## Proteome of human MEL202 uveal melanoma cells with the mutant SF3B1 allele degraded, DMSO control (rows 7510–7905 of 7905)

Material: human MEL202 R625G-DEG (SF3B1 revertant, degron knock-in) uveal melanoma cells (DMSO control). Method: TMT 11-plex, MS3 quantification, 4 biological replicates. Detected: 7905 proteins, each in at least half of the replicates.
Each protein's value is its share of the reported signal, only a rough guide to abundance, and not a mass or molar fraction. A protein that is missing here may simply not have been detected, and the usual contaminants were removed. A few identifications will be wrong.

• ANKRD30B (Ankyrin repeat domain-containing protein 30B) — 3.2 ppm
• FRS2 (Fibroblast growth factor receptor substrate 2) — 3.2 ppm
• STIL (SCL-interrupting locus protein) — 3.2 ppm
• SLC49A4 (Solute carrier family 49 member 4) — 3.2 ppm
• FHIP2B (FHF complex subunit HOOK-interacting protein 2B) — 3.2 ppm
• TUB (Tubby protein homolog) — 3.2 ppm
• WASH6P (WAS protein family homolog 6) — 3.2 ppm
• FPGT (Fucose-1-phosphate guanylyltransferase) — 3.2 ppm
• LDB3 (LIM domain-binding protein 3) — 3.2 ppm
• DMTF1 (Cyclin-D-binding Myb-like transcription factor 1) — 3.2 ppm
• FOXM1 (Forkhead box protein M1) — 3.2 ppm
• YIF1A (Protein YIF1A) — 3.2 ppm
• IL17RA (Interleukin-17 receptor A) — 3.2 ppm
• HPS4 (BLOC-3 complex member HPS4) — 3.2 ppm
• ECM1 (Extracellular matrix protein 1) — 3.2 ppm
• ARMCX5 (Armadillo repeat-containing X-linked protein 5) — 3.1 ppm
• ZBTB24 (Zinc finger and BTB domain-containing protein 24) — 3.1 ppm
• PPP1R3E (Protein phosphatase 1 regulatory subunit 3E) — 3.1 ppm
• TPBG (Trophoblast glycoprotein) — 3.1 ppm
• CHSY1 (Chondroitin sulfate synthase 1) — 3.1 ppm
• KBTBD6 (Kelch repeat and BTB domain-containing protein 6) — 3.1 ppm
• ZBTB48 (Zinc finger and BTB domain-containing protein 48) — 3.1 ppm
• VRK3 (Serine/threonine-protein kinase VRK3) — 3 ppm
• CCNC (Cyclin-C) — 3 ppm
• HSF4 (Heat shock factor protein 4) — 3 ppm
• ZCCHC2 (Zinc finger CCHC domain-containing protein 2) — 3 ppm
• POU3F1 (POU domain, class 3, transcription factor 1) — 3 ppm
• BRF2 (Transcription factor IIIB 50 kDa subunit) — 3 ppm
• POLD4 (DNA polymerase delta subunit 4) — 3 ppm
• SIRT7 (NAD-dependent protein deacetylase sirtuin-7) — 3 ppm
• RBAK (RB-associated KRAB zinc finger protein) — 3 ppm
• STRIP2 (Striatin-interacting protein 2) — 3 ppm
• CCDC71L (Coiled-coil domain-containing protein 71L) — 3 ppm
• RELB (Transcription factor RelB) — 3 ppm
• LY96 (Lymphocyte antigen 96) — 3 ppm
• EXOG (Nuclease EXOG, mitochondrial) — 2.9 ppm
• TICRR (Treslin) — 2.9 ppm
• SNRNP35 (U11/U12 small nuclear ribonucleoprotein 35 kDa protein) — 2.9 ppm
• PCSK6 (Proprotein convertase subtilisin/kexin type 6) — 2.9 ppm
• MINDY1 (Ubiquitin carboxyl-terminal hydrolase MINDY-1) — 2.9 ppm
• ARL13B (ADP-ribosylation factor-like protein 13B) — 2.9 ppm
• CST3 (Cystatin-C) — 2.9 ppm
• RAVER2 (Ribonucleoprotein PTB-binding 2) — 2.9 ppm
• ASXL1 (Polycomb group protein ASXL1) — 2.9 ppm
• SAV1 (Protein salvador homolog 1) — 2.9 ppm
• OIP5 (Protein Mis18-beta) — 2.8 ppm
• LRP6 (Low-density lipoprotein receptor-related protein 6) — 2.8 ppm
• CDCA7 (Cell division cycle-associated protein 7) — 2.8 ppm
• PCGF1 (Polycomb group RING finger protein 1) — 2.8 ppm
• ZFYVE9 (Zinc finger FYVE domain-containing protein 9) — 2.8 ppm
• TTC14 (Tetratricopeptide repeat protein 14) — 2.8 ppm
• ADAM22 (Disintegrin and metalloproteinase domain-containing protein 22) — 2.8 ppm
• KIF5C (Kinesin heavy chain isoform 5C) — 2.8 ppm
• LMBRD2 (G-protein coupled receptor-associated protein LMBRD2) — 2.8 ppm
• SMPD1 (Sphingomyelin phosphodiesterase) — 2.8 ppm
• SAYSD1 (SAYSvFN domain-containing protein 1) — 2.8 ppm
• SP110 (Sp110 nuclear body protein) — 2.8 ppm
• TINF2 (TERF1-interacting nuclear factor 2) — 2.8 ppm
• SLC11A2 (Natural resistance-associated macrophage protein 2) — 2.8 ppm
• CLOCK (Circadian locomoter output cycles protein kaput) — 2.8 ppm
• MPP2 (MAGUK p55 subfamily member 2) — 2.8 ppm
• MCPH1 (Microcephalin) — 2.7 ppm
• RAB11FIP2 (Rab11 family-interacting protein 2) — 2.7 ppm
• OGFRL1 (Opioid growth factor receptor-like protein 1) — 2.7 ppm
• PGBD1 (PiggyBac transposable element-derived protein 1) — 2.7 ppm
• PLEKHM1 (Pleckstrin homology domain-containing family M member 1) — 2.7 ppm
• PCBD2 (Pterin-4-alpha-carbinolamine dehydratase 2) — 2.7 ppm
• NDFIP2 (NEDD4 family-interacting protein 2) — 2.7 ppm
• PLCG2 (1-phosphatidylinositol 4,5-bisphosphate phosphodiesterase gamma-2) — 2.7 ppm
• POLH (DNA polymerase eta) — 2.7 ppm
• STYX (Serine/threonine/tyrosine-interacting protein) — 2.7 ppm
• MNX1 (Motor neuron and pancreas homeobox protein 1) — 2.7 ppm
• RELL1 (RELT-like protein 1) — 2.7 ppm
• OXNAD1 (Oxidoreductase NAD-binding domain-containing protein 1) — 2.7 ppm
• EEF1AKMT2 (EEF1A lysine methyltransferase 2) — 2.7 ppm
• RNF41 (E3 ubiquitin-protein ligase NRDP1) — 2.7 ppm
• SH3BGRL2 (SH3 domain-binding glutamic acid-rich-like protein 2) — 2.7 ppm
• CTSV (Cathepsin L2) — 2.7 ppm
• C6orf89 (Bombesin receptor-activated protein C6orf89) — 2.6 ppm
• POLR3H (DNA-directed RNA polymerase III subunit RPC8) — 2.6 ppm
• NICOL1 (NELL2-interacting cell ontogeny regulator 1) — 2.6 ppm
• KLHL42 (Kelch-like protein 42) — 2.6 ppm
• PPFIA3 (Liprin-alpha-3) — 2.6 ppm
• GLI2 (Zinc finger protein GLI2) — 2.6 ppm
• PEX10 (Peroxisome biogenesis factor 10) — 2.6 ppm
• SLC2A4 (Solute carrier family 2, facilitated glucose transporter member 4) — 2.6 ppm
• ATP11B (Phospholipid-transporting ATPase IF) — 2.6 ppm
• MTCL1 (Microtubule cross-linking factor 1) — 2.6 ppm
• CEP162 (Centrosomal protein of 162 kDa) — 2.6 ppm
• SCOC (Short coiled-coil protein) — 2.6 ppm
• HECA (Headcase protein homolog) — 2.6 ppm
• TREX1 (Three-prime repair exonuclease 1) — 2.5 ppm
• MT2A (Metallothionein-2) — 2.5 ppm
• POLR2F (DNA-directed RNA polymerases I, II, and III subunit RPABC2) — 2.5 ppm
• RET (Proto-oncogene tyrosine-protein kinase receptor Ret) — 2.5 ppm
• SPIN2B (Spindlin-2B) — 2.5 ppm
• HROB (Homologous recombination OB-fold protein) — 2.5 ppm
• WDR45 (WD repeat domain phosphoinositide-interacting protein 4) — 2.5 ppm
• HOXD1 (Homeobox protein Hox-D1) — 2.5 ppm
• ROGDI (Protein rogdi homolog) — 2.5 ppm
• SLC2A6 (Solute carrier family 2, facilitated glucose transporter member 6) — 2.5 ppm
• KCTD5 (BTB/POZ domain-containing protein KCTD5) — 2.5 ppm
• ATG2B (Autophagy-related protein 2 homolog B) — 2.4 ppm
• TANGO2 (Transport and Golgi organization protein 2 homolog) — 2.4 ppm
• SPTBN4 (Spectrin beta chain, non-erythrocytic 4) — 2.4 ppm
• MFSD8 (Major facilitator superfamily domain-containing protein 8) — 2.4 ppm
• SIK3 (Serine/threonine-protein kinase SIK3) — 2.4 ppm
• NCKAP5 (Nck-associated protein 5) — 2.4 ppm
• ADGRA3 (Adhesion G protein-coupled receptor A3) — 2.4 ppm
• SETDB2 (Histone-lysine N-methyltransferase SETDB2) — 2.4 ppm
• PKN3 (Serine/threonine-protein kinase N3) — 2.4 ppm
• CTDNEP1 (CTD nuclear envelope phosphatase 1) — 2.4 ppm
• LRP4 (Low-density lipoprotein receptor-related protein 4) — 2.4 ppm
• ATL1 (Atlastin-1) — 2.4 ppm
• DNAJC24 (DnaJ homolog subfamily C member 24) — 2.4 ppm
• HTR2B (5-hydroxytryptamine receptor 2B) — 2.4 ppm
• TBC1D25 (TBC1 domain family member 25) — 2.4 ppm
• RGP1 (RAB6A-GEF complex partner protein 2) — 2.4 ppm
• FGFR3 (Fibroblast growth factor receptor 3) — 2.4 ppm
• CREG1 (Protein CREG1) — 2.4 ppm
• WWC1 (Protein KIBRA) — 2.4 ppm
• JOSD2 (Josephin-2) — 2.4 ppm
• WIPF3 (WAS/WASL-interacting protein family member 3) — 2.4 ppm
• TCF7L1 (Transcription factor 7-like 1) — 2.4 ppm
• EID1 (EP300-interacting inhibitor of differentiation 1) — 2.4 ppm
• FERRY3 (Ferry endosomal RAB5 effector complex subunit 3) — 2.4 ppm
• ZNF672 (Zinc finger protein 672) — 2.3 ppm
• PIGX (GPI alpha-1,4-mannosyltransferase I, stabilizing subunit) — 2.3 ppm
• PLEKHG2 (Pleckstrin homology domain-containing family G member 2) — 2.3 ppm
• H7C1D1 (DUF4657 domain-containing protein) — 2.3 ppm
• SRGAP2C (SLIT-ROBO Rho GTPase-activating protein 2C) — 2.3 ppm
• ACTR1B (Beta-centractin) — 2.3 ppm
• COPS9 (COP9 signalosome complex subunit 9) — 2.3 ppm
• DNAJC14 (DnaJ homolog subfamily C member 14) — 2.3 ppm
• TBC1D8 (TBC1 domain family member 8) — 2.3 ppm
• ETNK2 (Ethanolamine kinase 2) — 2.3 ppm
• ATP6V0A4 (V-type proton ATPase 116 kDa subunit a 4) — 2.3 ppm
• CNOT8 (CCR4-NOT transcription complex subunit 8) — 2.3 ppm
• LTBP3 (Latent-transforming growth factor beta-binding protein 3) — 2.3 ppm
• EIPR1 (EARP and GARP complex-interacting protein 1) — 2.3 ppm
• MAGI1 (Membrane-associated guanylate kinase, WW and PDZ domain-containing protein 1) — 2.3 ppm
• DGCR6L (Protein DGCR6L) — 2.3 ppm
• TSPYL1 (Testis-specific Y-encoded-like protein 1) — 2.3 ppm
• TRPM1 (Transient receptor potential cation channel subfamily M member 1) — 2.3 ppm
• ANKH (Mineralization regulator ANKH) — 2.3 ppm
• SLC8A1 (Sodium/calcium exchanger 1) — 2.3 ppm
• ASB11 (Ankyrin repeat and SOCS box protein 11) — 2.2 ppm
• ITGA5 (Integrin alpha-5) — 2.2 ppm
• TRPC4AP (Short transient receptor potential channel 4-associated protein) — 2.2 ppm
• BLTP1 (Bridge-like lipid transfer protein family member 1) — 2.2 ppm
• LRP8 (Low-density lipoprotein receptor-related protein 8) — 2.2 ppm
• MAPK11 (Mitogen-activated protein kinase 11) — 2.2 ppm
• AGO4 (Protein argonaute-4) — 2.2 ppm
• POMT2 (Protein O-mannosyl-transferase 2) — 2.2 ppm
• TAB3 (TGF-beta-activated kinase 1 and MAP3K7-binding protein 3) — 2.2 ppm
• KLF5 (Krueppel-like factor 5) — 2.2 ppm
• PUS10 (tRNA pseudouridine synthase Pus10) — 2.2 ppm
• TMEM177 (Transmembrane protein 177) — 2.2 ppm
• POLR3K (DNA-directed RNA polymerase III subunit RPC10) — 2.2 ppm
• PHETA1 (Sesquipedalian-1) — 2.2 ppm
• SLC41A3 (Solute carrier family 41 member 3) — 2.2 ppm
• POMGNT2 (Protein O-linked-mannose beta-1,4-N-acetylglucosaminyltransferase 2) — 2.2 ppm
• DEPDC5 (GATOR1 complex protein DEPDC5) — 2.1 ppm
• ZNF707 (Zinc finger protein 707) — 2.1 ppm
• RPP21 (Ribonuclease P protein subunit p21) — 2.1 ppm
• MMP24OS (Protein MMP24OS) — 2.1 ppm
• CCNQ (Cyclin-Q) — 2.1 ppm
• GSKIP (GSK3B-interacting protein) — 2.1 ppm
• ETV6 (Transcription factor ETV6) — 2.1 ppm
• MSANTD7 (Myb/SANT-like DNA-binding domain-containing protein 7) — 2.1 ppm
• COP1 (E3 ubiquitin-protein ligase COP1) — 2.1 ppm
• SLC66A2 (Solute carrier family 66 member 2) — 2.1 ppm
• COX10 (Protoheme IX farnesyltransferase, mitochondrial) — 2.1 ppm
• FAHD2B (Oxaloacetate tautomerase FAHD2B, mitochondrial) — 2.1 ppm
• HRAS — 2.1 ppm
• PHF1 (PHD finger protein 1) — 2.1 ppm
• PITPNM2 (Membrane-associated phosphatidylinositol transfer protein 2) — 2.1 ppm
• AGPAT2 (1-acyl-sn-glycerol-3-phosphate acyltransferase beta) — 2 ppm
• ANO8 (Anoctamin-8) — 2 ppm
• IMMP2L (Mitochondrial inner membrane protease subunit 2) — 2 ppm
• KLHL15 (Kelch-like protein 15) — 2 ppm
• TSPYL2 (Testis-specific Y-encoded-like protein 2) — 2 ppm
• PTPN3 (Tyrosine-protein phosphatase non-receptor type 3) — 2 ppm
• TRIM59-IFT80 (Tripartite motif-containing protein 59) — 2 ppm
• ORMDL2 (ORM1-like protein 2) — 2 ppm
• SRSF12 (Serine/arginine-rich splicing factor 12) — 2 ppm
• METAP1D (Methionine aminopeptidase 1D, mitochondrial) — 2 ppm
• TRERF1 (Transcriptional-regulating factor 1) — 2 ppm
• SLC35E2B (Solute carrier family 35 member E2B) — 2 ppm
• MSANTD2 (Myb/SANT-like DNA-binding domain-containing protein 2) — 2 ppm
• BATF3 (Basic leucine zipper transcriptional factor ATF-like 3) — 2 ppm
• DLL3 (Delta-like protein 3) — 2 ppm
• IKZF3 (Zinc finger protein Aiolos) — 2 ppm
• CHCHD7 (Coiled-coil-helix-coiled-coil-helix domain-containing protein 7) — 1.9 ppm
• ZSCAN29 (Zinc finger and SCAN domain-containing protein 29) — 1.9 ppm
• FANCF (Fanconi anemia group F protein) — 1.9 ppm
• SPRTN (DNA-dependent metalloprotease SPRTN) — 1.9 ppm
• ADIPOR1 (Adiponectin receptor protein 1) — 1.9 ppm
• KLHL30 (Kelch-like protein 30) — 1.9 ppm
• CCDC138 (Coiled-coil domain-containing protein 138) — 1.9 ppm
• KIAA1586 (E3 SUMO-protein ligase KIAA1586) — 1.9 ppm
• CCDC85B (Coiled-coil domain-containing protein 85B) — 1.9 ppm
• HSP90AB2P (Putative heat shock protein HSP 90-beta 2) — 1.9 ppm
• UCK1 (Uridine-cytidine kinase 1) — 1.9 ppm
• TMEM147 (BOS complex subunit TMEM147) — 1.9 ppm
• NUDT18 (8-oxo-dGDP phosphatase NUDT18) — 1.9 ppm
• CEP57 (Centrosomal protein of 57 kDa) — 1.9 ppm
• METTL21A (Protein N-lysine methyltransferase METTL21A) — 1.9 ppm
• FGFR1OP2 (FGFR1 oncogene partner 2) — 1.8 ppm
• ZFP90 (Zinc finger protein 90 homolog) — 1.8 ppm
• RASSF1 (Ras association domain-containing protein 1) — 1.8 ppm
• PRICKLE3 (Prickle planar cell polarity protein 3) — 1.8 ppm
• GORAB (RAB6-interacting golgin) — 1.8 ppm
• KDM8 (Bifunctional peptidase and arginyl-hydroxylase JMJD5) — 1.8 ppm
• SMO (Protein smoothened) — 1.8 ppm
• ZFAND1 (AN1-type zinc finger protein 1) — 1.8 ppm
• COL11A2 (Collagen alpha-2(XI) chain) — 1.8 ppm
• FOXO3 (Forkhead box protein O3) — 1.8 ppm
• DGKQ (Diacylglycerol kinase theta) — 1.8 ppm
• YJU2B (Probable splicing factor YJU2B) — 1.8 ppm
• ARID3B (AT-rich interactive domain-containing protein 3B) — 1.8 ppm
• TOX (Thymocyte selection-associated high mobility group box protein TOX) — 1.8 ppm
• DNMT3B (DNA (cytosine-5)-methyltransferase 3B) — 1.8 ppm
• OLFML2B (Olfactomedin-like protein 2B) — 1.8 ppm
• POT1 (Protection of telomeres protein 1) — 1.8 ppm
• FEM1A (Protein fem-1 homolog A) — 1.7 ppm
• PCGF5 (Polycomb group RING finger protein 5) — 1.7 ppm
• MVB12B (Multivesicular body subunit 12B) — 1.7 ppm
• CENPT (Centromere protein T) — 1.7 ppm
• PIAS3 (E3 SUMO-protein ligase PIAS3) — 1.7 ppm
• TRIM39 (E3 ubiquitin-protein ligase TRIM39) — 1.7 ppm
• KLHDC3 (Kelch domain-containing protein 3) — 1.7 ppm
• YIPF1 (Protein YIPF1) — 1.7 ppm
• RAB11FIP4 (Rab11 family-interacting protein 4) — 1.7 ppm
• ARVCF (Splicing regulator ARVCF) — 1.7 ppm
• APEX2 (DNA-(apurinic or apyrimidinic site) endonuclease 2) — 1.7 ppm
• PRPF40B (Pre-mRNA-processing factor 40 homolog B) — 1.7 ppm
• CCDC57 (Coiled-coil domain-containing protein 57) — 1.7 ppm
• H7C1Q1 (Cytosolic arginine sensor for mTORC1 subunit 1) — 1.7 ppm
• MYADM (Myeloid-associated differentiation marker) — 1.7 ppm
• CCND3 (G1/S-specific cyclin-D3) — 1.6 ppm, detected in 3 of 4
• ADAT2 (tRNA-specific adenosine deaminase 2) — 1.6 ppm
• STXBP5 (Syntaxin-binding protein 5) — 1.6 ppm
• ZC3H12C (Probable ribonuclease ZC3H12C) — 1.6 ppm
• GRK3 (G protein-coupled receptor kinase 3) — 1.6 ppm
• RNF8 (E3 ubiquitin-protein ligase RNF8) — 1.6 ppm
• SLC24A5 (Sodium/potassium/calcium exchanger 5) — 1.5 ppm
• NAT9 (Alpha/beta-tubulin-N-acetyltransferase 9) — 1.5 ppm
• R3HDM2 (R3H domain-containing protein 2) — 1.5 ppm
• CASP10 (Caspase-10) — 1.5 ppm
• TNS2 (Tensin-2) — 1.5 ppm
• HMGXB3 (HMG domain-containing protein 3) — 1.5 ppm
• SLC19A2 (Thiamine transporter 1) — 1.5 ppm
• ENTR1 (Endosome-associated-trafficking regulator 1) — 1.5 ppm
• TMEM39A (Transmembrane protein 39A) — 1.5 ppm
• PRR14 (Proline-rich protein 14) — 1.5 ppm
• ANKRD12 (Ankyrin repeat domain-containing protein 12) — 1.5 ppm
• APBA1 (Amyloid-beta A4 precursor protein-binding family A member 1) — 1.5 ppm
• FSTL3 (Follistatin-related protein 3) — 1.5 ppm, detected in 3 of 4
• CLIC5 (Chloride intracellular channel protein 5) — 1.5 ppm
• ZNF397 (Zinc finger protein 397) — 1.5 ppm
• CACNB3 (Voltage-dependent L-type calcium channel subunit beta-3) — 1.5 ppm
• CTBS (Di-N-acetylchitobiase) — 1.5 ppm
• C5orf34 (Uncharacterized protein C5orf34) — 1.5 ppm
• CFLAR (CASP8 and FADD-like apoptosis regulator) — 1.4 ppm
• MCF2L (Guanine nucleotide exchange factor DBS) — 1.4 ppm
• MYO5B (Unconventional myosin-Vb) — 1.4 ppm
• E2F8 (Transcription factor E2F8) — 1.4 ppm
• RAP2C (Ras-related protein Rap-2c) — 1.4 ppm
• PHLDB3 (Pleckstrin homology-like domain family B member 3) — 1.4 ppm
• RBL1 (Retinoblastoma-like protein 1) — 1.4 ppm
• MR1 (Major histocompatibility complex class I-related protein 1) — 1.3 ppm
• ZKSCAN3 (Zinc finger protein with KRAB and SCAN domains 3) — 1.3 ppm
• ABHD4 ((Lyso)-N-acylphosphatidylethanolamine lipase) — 1.3 ppm
• TSPAN10 (Tetraspanin-10) — 1.3 ppm
• DUSP9 (Dual specificity protein phosphatase 9) — 1.3 ppm
• FOXN3 (Forkhead box protein N3) — 1.3 ppm
• PPARGC1B (Peroxisome proliferator-activated receptor gamma coactivator 1-beta) — 1.3 ppm
• PEX2 (Peroxisome biogenesis factor 2) — 1.3 ppm
• EFNB1 (Ephrin-B1) — 1.3 ppm
• RNF141 (RING finger protein 141) — 1.3 ppm
• EFCAB14 (EF-hand calcium-binding domain-containing protein 14) — 1.3 ppm
• SPIDR (DNA repair-scaffolding protein) — 1.3 ppm
• RPP25L (Ribonuclease P protein subunit p25-like protein) — 1.3 ppm
• HYI (Putative hydroxypyruvate isomerase) — 1.3 ppm
• PARD3B (Partitioning defective 3 homolog B) — 1.3 ppm
• RAD51D (DNA repair protein RAD51 homolog 4) — 1.3 ppm
• ZBED3 (Zinc finger BED domain-containing protein 3) — 1.3 ppm
• ELL2 (RNA polymerase II elongation factor ELL2) — 1.3 ppm
• ZNF684 (Zinc finger protein 684) — 1.3 ppm
• VPS54 (Vacuolar protein sorting-associated protein 54) — 1.3 ppm
• UPRT (Uracil phosphoribosyltransferase homolog) — 1.2 ppm
• FBXO46 (F-box only protein 46) — 1.2 ppm
• GAS2L1 (GAS2-like protein 1) — 1.2 ppm
• ABRACL (Costars family protein ABRACL) — 1.2 ppm, detected in 3 of 4
• MPND (MPN domain-containing protein) — 1.2 ppm
• ZNF276 (Zinc finger protein 276) — 1.2 ppm
• HORMAD1 (HORMA domain-containing protein 1) — 1.2 ppm
• SOX8 (Transcription factor SOX-8) — 1.2 ppm
• ARFGEF3 (Brefeldin A-inhibited guanine nucleotide-exchange protein 3) — 1.2 ppm
• OPHN1 (Oligophrenin-1) — 1.2 ppm
• ZNF175 (Zinc finger protein 175) — 1.2 ppm
• PTPRD (Receptor-type tyrosine-protein phosphatase delta) — 1.2 ppm
• FNIP2 (Folliculin-interacting protein 2) — 1.2 ppm
• TRAM1L1 (Translocating chain-associated membrane protein 1-like 1) — 1.2 ppm
• ZNF84 (Zinc finger protein 84) — 1.2 ppm
• ZSWIM7 (Zinc finger SWIM domain-containing protein 7) — 1.2 ppm
• MBOAT1 (Membrane-bound glycerophospholipid O-acyltransferase 1) — 1.2 ppm
• RHBDD3 (Rhomboid domain-containing protein 3) — 1.2 ppm
• KIAA0586 (Protein TALPID3) — 1.1 ppm
• GPCPD1 (Glycerophosphocholine phosphodiesterase GPCPD1) — 1.1 ppm
• INO80D (INO80 complex subunit D) — 1.1 ppm
• SEC22A (Vesicle-trafficking protein SEC22a) — 1.1 ppm, detected in 3 of 4
• CGN (Cingulin) — 1.1 ppm
• EID2 (EP300-interacting inhibitor of differentiation 2) — 1.1 ppm
• TNK2 (Activated CDC42 kinase 1) — 1.1 ppm
• ICOSLG (ICOS ligand) — 1.1 ppm
• A0A286YES4 (Phosphatidic acid phosphatase type 2/haloperoxidase domain-containing protein) — 1.1 ppm
• C2orf68 (UPF0561 protein C2orf68) — 1.1 ppm
• PCNX1 (Pecanex-like protein 1) — 1.1 ppm
• MPP7 (MAGUK p55 subfamily member 7) — 1.1 ppm
• TPRG1L (Tumor protein p63-regulated gene 1-like protein) — 1.1 ppm
• TIAM1 (Rho guanine nucleotide exchange factor TIAM1) — 1.1 ppm
• MAPRE3 (Microtubule-associated protein RP/EB family member 3) — 1.1 ppm
• ACOT2 (Acyl-coenzyme A thioesterase 2, mitochondrial) — 1.1 ppm
• KPTN (KICSTOR complex protein kaptin) — 1.1 ppm
• SLC2A13 (Proton myo-inositol cotransporter) — 1.1 ppm
• NOVA2 (RNA-binding protein Nova-2) — 1.1 ppm
• MRPL52 (Large ribosomal subunit protein mL52) — 1 ppm
• IRF9 (Interferon regulatory factor 9) — 1 ppm
• B3GNTL1 (Queuosine-tRNA galactosyltransferase) — 1 ppm
• PKIG (cAMP-dependent protein kinase inhibitor gamma) — 1 ppm
• NRIP1 (Nuclear receptor-interacting protein 1) — 1 ppm
• USP31 (Ubiquitin carboxyl-terminal hydrolase 31) — 1 ppm
• SESN3 (Sestrin-3) — 1 ppm
• DCLRE1A (DNA cross-link repair 1A protein) — 1 ppm
• PDIK1L (Serine/threonine-protein kinase PDIK1L) — 1 ppm
• MID1IP1 (Mid1-interacting protein 1) — 1 ppm
• TRIM35 (E3 ubiquitin-protein ligase TRIM35) — 1 ppm
• RGS12 (Regulator of G-protein signaling 12) — 1 ppm
• ZNF697 (Zinc finger protein 697) — 1 ppm
• KXD1 (KxDL motif-containing protein 1) — 1 ppm
• EPHB2 (Ephrin type-B receptor 2) — 1 ppm
• CDK10 (Cyclin-dependent kinase 10) — 1 ppm
• ZNF142 (Zinc finger protein 142) — 1 ppm
• UBA52 (Ubiquitin-ribosomal protein eL40 fusion protein) — 0.99 ppm
• ATP6V1G2 (V-type proton ATPase subunit G 2) — 0.99 ppm
• MYH7 (Myosin-7) — 0.98 ppm
• NSG1 (Neuronal vesicle trafficking-associated protein 1) — 0.98 ppm
• WWP2 (NEDD4-like E3 ubiquitin-protein ligase WWP2) — 0.97 ppm
• BTN3A2 (Butyrophilin subfamily 3 member A2) — 0.96 ppm
• AKAP5 (A-kinase anchor protein 5) — 0.96 ppm
• DAZAP2 (DAZ-associated protein 2) — 0.94 ppm
• DEAF1 (Deformed epidermal autoregulatory factor 1 homolog) — 0.94 ppm
• HOMER2 (Homer protein homolog 2) — 0.94 ppm
• PRIMPOL (DNA-directed primase/polymerase protein) — 0.94 ppm
• DTNB (Dystrobrevin beta) — 0.93 ppm
• IFT70B (Intraflagellar transport protein 70B) — 0.93 ppm
• ZNF608 (Zinc finger protein 608) — 0.92 ppm
• LRP12 (Low-density lipoprotein receptor-related protein 12) — 0.92 ppm
• FBXL2 (F-box/LRR-repeat protein 2) — 0.91 ppm
• TMEM219 (Insulin-like growth factor-binding protein 3 receptor) — 0.91 ppm
• ATP2A3 (Sarcoplasmic/endoplasmic reticulum calcium ATPase 3) — 0.89 ppm
• PRKAG2 (5'-AMP-activated protein kinase subunit gamma-2) — 0.89 ppm
• NAA80 (N-alpha-acetyltransferase 80) — 0.89 ppm
• FUNDC1 (FUN14 domain-containing protein 1) — 0.89 ppm
• ZGRF1 (5'-3' DNA helicase ZGRF1) — 0.89 ppm
• FRMD6 (FERM domain-containing protein 6) — 0.88 ppm
• ACYP1 (Acylphosphatase-1) — 0.88 ppm
• ZC3H6 (Zinc finger CCCH domain-containing protein 6) — 0.88 ppm
• MTFR2 (Mitochondrial fission regulator 2) — 0.87 ppm
• GEMIN7 (Gem-associated protein 7) — 0.87 ppm
• MPLKIP (M-phase-specific PLK1-interacting protein) — 0.87 ppm
• MT1X (Metallothionein-1X) — 0.86 ppm
• EPS8L2 (Epidermal growth factor receptor kinase substrate 8-like protein 2) — 0.85 ppm
• SVIP (Small VCP/p97-interacting protein) — 0.85 ppm
• SYNJ2 (Synaptojanin-2) — 0.82 ppm
• PGPEP1 (Pyroglutamyl-peptidase 1) — 0.82 ppm
• CELF2 (CUGBP Elav-like family member 2) — 0.81 ppm
• MEGF8 (Multiple epidermal growth factor-like domains protein 8) — 0.8 ppm
• LIPT2 (Octanoyl-[acyl-carrier-protein]:protein N-octanoyltransferase LIPT2, mitochondrial) — 0.79 ppm
• KIAA0753 (Protein moonraker) — 0.79 ppm
• FIZ1 (Flt3-interacting zinc finger protein 1) — 0.77 ppm
• PRR5 (Proline-rich protein 5) — 0.76 ppm
• HR (Lysine-specific demethylase hairless) — 0.74 ppm
• NDOR1 (NADPH-dependent diflavin oxidoreductase 1) — 0.73 ppm
• KIF3C (Kinesin-like protein KIF3C) — 0.73 ppm
• BCL6 (B-cell lymphoma 6 protein) — 0.69 ppm
• KCTD2 (BTB/POZ domain-containing protein KCTD2) — 0.69 ppm, detected in 3 of 4
• HLA-G (HLA class I histocompatibility antigen, alpha chain G) — 0.69 ppm
• TNFAIP1 (BTB/POZ domain-containing adapter for CUL3-mediated RhoA degradation protein 2) — 0.66 ppm
• KLHL21 (Kelch-like protein 21) — 0.66 ppm
• SERAC1 (Protein SERAC1) — 0.66 ppm
• H3-7 (Histone H3-7) — 0.62 ppm
• KATNIP (Katanin-interacting protein) — 0.62 ppm
• NT5C1A (Cytosolic 5'-nucleotidase 1A) — 0.54 ppm